**Saccharomyces cerevisiae Elongin-C (ELC1)**

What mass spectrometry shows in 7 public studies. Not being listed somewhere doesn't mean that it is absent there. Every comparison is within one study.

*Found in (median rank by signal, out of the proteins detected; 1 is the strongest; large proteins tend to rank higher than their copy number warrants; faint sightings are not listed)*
- cultured cells  rank 2200 of 3900 (3 studies, 1800 to 2500)

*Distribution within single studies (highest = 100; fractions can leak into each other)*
- fractions of cultured cells: 50 kDa filter retentate 100, 30 kDa filter retentate 71, 100 kDa filter retentate 47

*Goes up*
- mitochondria isolated from Saccharomyces cerevisiae YPH499 cells; 37 °C vs 23 °C in wild type: 1.8x (n=4)

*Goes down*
- diploid SK1 budding yeast cells; 10 h vs 0 h in sporulation medium: 2.2x (n=3)

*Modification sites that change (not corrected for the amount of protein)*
- S26 phosphorylation (Q03071): Saccharomyces cerevisiae cells grown in synthetic dextrose complete medium; rapamycin for 1 h vs untreated, in npr1 deletion cells: 1.5x higher (n=3)